Gmeb2 (Glucocorticoid modulatory element-binding protein 2), Mus musculus [P58929]

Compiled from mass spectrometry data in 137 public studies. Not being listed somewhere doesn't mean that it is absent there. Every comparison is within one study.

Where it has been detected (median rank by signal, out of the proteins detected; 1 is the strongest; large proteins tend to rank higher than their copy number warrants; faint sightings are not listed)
- mIMCD3 cells: rank 1200 of 5400 (1 study)
- naive CD4+ T cells: rank 1400 of 4200 (2 studies, 870 to 1900)
- hepatoma cells: rank 2100 of 8600 (1 study)
- lung adenocarcinoma cells: rank 1900 of 5500 (1 study)
- lymph node T cells: rank 2300 of 7000 (1 study)
- embryo head: rank 2400 of 7400 (1 study)
- γδT17 cells: rank 2400 of 6100 (1 study)
- induced regulatory T cells: rank 1900 of 3800 (1 study)
- B cells: rank 2600 of 6000 (3 studies, 1400 to 2800)
- CD4+ T cells: rank 2700 of 6600 (6 studies, 1900 to 3500)
- spleen T cells: rank 2000 of 3300 (1 study)
- Th2 cells: rank 3000 of 7200 (2 studies, 2000 to 4000)
- midbrain: rank 2500 of 5100 (1 study)
- marginal zone B cells: rank 2500 of 4900 (1 study)
- splenic marginal zone B cells: rank 2500 of 4900 (1 study)
- natural killer cells: rank 2500 of 4600 (1 study)
- pluripotent stem cells: rank 3000 of 7000 (1 study)
- activated splenocytes: rank 2600 of 5000 (1 study)
- spleen B cells: rank 2800 of 5900 (2 studies, 2600 to 3100)
- ML-1 cells: rank 3100 of 7000 (1 study)
- microglia: rank 3100 of 6700 (4 studies, 2700 to 5900)
- AML cells: rank 2800 of 5600 (1 study)
- bone marrow inflammatory monocytes: rank 3100 of 6700 (1 study)
- retina: rank 2900 of 6100 (5 studies, 2700 to 3700)
- bone marrow pro/pre-B cells: rank 2400 of 4200 (1 study)
- activated B cells: rank 3400 of 7800 (2 studies, 3000 to 3900)
- spermatogonia: rank 3400 of 7300 (1 study)
- cerebellum: rank 3300 of 6500 (4 studies, 2400 to 3600)
- inhibitory forebrain neurons: rank 2600 of 3800 (1 study)
- thymus: rank 3800 of 7900 (2 studies, 3200 to 4300)
- ovary: rank 3800 of 7900 (1 study)
- kidney glomerulus: rank 4000 of 8800 (1 study)
- RAW264.7 cells: rank 3400 of 6200 (1 study)
- spermatocytes: rank 3600 of 7000 (1 study)
- spleen: rank 3900 of 8200 (6 studies, 3300 to 5500)
- BMA3.1A7 cells: rank 3200 of 5500 (1 study)
- lineage-negative bone marrow cells: rank 2700 of 4000 (1 study)
- cortex: rank 3600 of 6700 (1 study)
- colon epithelial cells: rank 3700 of 7300 (2 studies, 3400 to 4000)
- CD8+ T cells: rank 3600 of 6700 (11 studies, middle half 3000 to 4400)
- mast cells: rank 3600 of 6600 (1 study)
- C2C12 cells: rank 3900 of 7200 (1 study)
- B16-F10 cells: rank 3900 of 7400 (1 study)
- neural retina: rank 3400 of 5300 (1 study)
- neocortex: rank 3300 of 5100 (1 study)
- embryonic stem cells: rank 3900 of 6800 (9 studies, middle half 3100 to 4100)
- retinal progenitor cells: rank 3200 of 4700 (1 study)
- cytotoxic T cells: rank 3900 of 6800 (2 studies, 3600 to 4100)
- T cells: rank 3700 of 6100 (3 studies, 1900 to 3800)
- J774A.1 cells: rank 3700 of 5900 (1 study)
- immortalized bone marrow-derived macrophages: rank 3800 of 6300 (1 study)
- hepatocytes: rank 3500 of 5300 (2 studies, 2700 to 4300)
- anterior presomitic mesoderm: rank 4300 of 7500 (1 study)
- cortical neurons: rank 4300 of 7700 (2 studies, 4100 to 4600)
- glomerulus: rank 3900 of 6300 (3 studies, 3200 to 4100)
- intestine: rank 4400 of 7800 (2 studies, 3300 to 5600)
- brain endothelial cells: rank 3700 of 5500 (1 study)
- somites: rank 4400 of 7500 (1 study)
- glomeruli: rank 5000 of 9700 (1 study)
- embryonic fibroblasts: rank 4300 of 7300 (4 studies, 770 to 4700)
- pancreatic cancer cells: rank 4300 of 7100 (1 study)
- posterior presomitic mesoderm: rank 4400 of 7400 (1 study)
- hippocampus: rank 4500 of 7600 (2 studies, 3700 to 5200)
- liver: rank 4800 of 8600 (5 studies, 3200 to 6200)
- NIH-3T3 cells: rank 4300 of 6800 (1 study)
- brain: rank 5100 of 9400 (3 studies, 4800 to 5700)
- blood progenitor cells: rank 4800 of 8300 (1 study)
- bone marrow: rank 4600 of 7600 (2 studies, 4200 to 5100)
- BV-2 cells: rank 4700 of 7100 (2 studies, 4200 to 5100)
- large intestine: rank 4700 of 7300 (1 study)
- neuroblastoma tumor: rank 5100 of 8200 (2 studies, 4300 to 5900)
- pancreatic islets: rank 5200 of 8500 (2 studies, 4600 to 5800)
- lung: rank 5400 of 9100 (2 studies, 5200 to 5600)
- lung fibroblasts: rank 4900 of 7100 (1 study)
- testis: rank 5500 of 8400 (3 studies, 4700 to 5800)
- IMG microglial cells: rank 5400 of 7700 (2 studies, 5100 to 5700)
- bone marrow-derived macrophages: rank 5400 of 7800 (1 study)
- spinal cord stem cell cultures: rank 5400 of 7700 (1 study)
- colon: rank 6200 of 9400 (2 studies, 6000 to 6300)
- kidney: rank 5700 of 8200 (3 studies, 2300 to 6200)

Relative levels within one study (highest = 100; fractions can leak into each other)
- microglia 100, BV-2 cells 16, cultured microglia 8
- cerebellum 100, cerebral cortex 25
- fractions of neural stem cells: nucleus 100, whole 37, cytosol 24

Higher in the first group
- low arginine vs normal arginine medium, both with DMSO — mouse MBEC4 brain microvascular endothelial cells — 1.7× (n=3)
- low arginine vs normal arginine medium, both with GCN2iB — mouse MBEC4 brain microvascular endothelial cells — 1.9× (n=3)
- round spermatids vs late diplotene spermatocytes — sorted male germ cells from mouse testis — 1.7× (n=3)

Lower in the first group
- LPS + IL-4 stimulation vs naive — primary B cells from mouse lymph nodes, activated in culture — 1.8× (n=3)
- activated vs naive — primary B cells from mouse lymph nodes — 1.8× (n=3)
- LPS and IL-4 (24 h) vs naive — CD19+ B cells sorted from lymph nodes of adult C57BL/6 mice — 1.8× (n=3)
- anti-CD40 (40 h) vs naive — B cells purified from lymph nodes of adult C57BL/6 mice — 1.6× (n=3)
- anti-CD40 + IL-4 (40 h) vs naive — B cells purified from lymph nodes of adult C57BL/6 mice — 2.5× (n=3)
- anti-IgM (40 h) vs naive — B cells purified from lymph nodes of adult C57BL/6 mice — 2.4× (n=3)
- anti-IgM + anti-CD40 (40 h) vs naive — B cells purified from lymph nodes of adult C57BL/6 mice — 2.8× (n=3); this study has 2 more such comparisons
- T-cadherin siRNA vs control siRNA — C2C12 mouse myotubes — 1.8× (n=4)
- CD3/CD28 stimulation for 48 h vs not stimulated, Foxk1 knockout — CD8+ T cells from wild-type mice — 1.6× (n=4)
- wild-type C. rodentium-attached cells (6 dpi) vs uninfected — EpCAM+ colonic epithelial cells sorted from distal colon of C57BL/6 mice — 1.4× (n=3)
- CRM12 C. rodentium-attached cells (6 dpi) vs uninfected — EpCAM+ colonic epithelial cells sorted from distal colon of C57BL/6 mice — 1.5× (n=3)
- serum/LIF steady state vs 2iL ground state — mouse E14Tg2a embryonic stem cells — quantified only in 2iL ground state (n=3)
- epiblast-like stem cells (72 h) vs 2iL ground state — mouse E14Tg2a embryonic stem cells — quantified only in 2iL ground state (n=3)
- 2iL to serum/LIF for 1 day vs 2iL — mouse E14Tg2a embryonic stem cells — quantified only in 2iL ground state (n=3)
- 2iL to serum/LIF for 3 days vs 2iL — mouse E14Tg2a embryonic stem cells — quantified only in 2iL ground state (n=3)
- 2iL to serum/LIF for 7 days vs 2iL — mouse E14Tg2a embryonic stem cells — 1.7× (n=3)
- Pam3CSK4 (100 ng/mL, 6 h) vs untreated — immortalized bone-marrow-derived macrophages from mice — quantified only in Untreated (n=3)
- Pam3CSK4 priming then transfected Kdo2-lipid A vs untreated — immortalized bone-marrow-derived macrophages from mice — 2.6× (n=3)
- Pam3CSK4 priming then transfected lipid IVa vs untreated — immortalized bone-marrow-derived macrophages from mice — 2.4× (n=3)
- ethanol vs untreated, in wild-type cells — mouse kidney medullary (KM) cells — quantified only in WT untreated (n=3)
- old (24 months) vs young (3 months) — whole lung of C57BL/6 mice — quantified only in young (n=4)
- 24 h 2D culture of primary hepatocytes vs whole liver — primary hepatocytes isolated from liver of adult male C57BL/6NTac mice and 2D-cultured vs liver of adult male C57BL/6NTac mice — 2.7× (n=8)
- early diplotene vs late pachytene spermatocytes — sorted male germ cells from mouse testis — 1.6× (n=3)

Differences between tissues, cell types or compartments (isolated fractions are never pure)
- kidney vs brain — Mus musculus — 1.4× lower (n=2)
- liver vs brain — Mus musculus — 1.4× lower (n=2)
- nucleus vs whole cell input — mouse neural stem cells — 2.6× higher (n=4)
- nucleus vs cytosol — mouse neural stem cells — 4.1× higher (n=4)